== SERPIN domain-containing protein (SERPINF2) in Cavia porcellus ==

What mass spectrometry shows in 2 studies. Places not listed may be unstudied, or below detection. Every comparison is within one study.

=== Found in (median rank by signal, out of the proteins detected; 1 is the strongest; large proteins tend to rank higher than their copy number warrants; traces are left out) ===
  choroid; #990 of 6700 (1 study)
  cochlea; #470 of 1300 (1 study)
  sclera; #1200 of 6100 (1 study)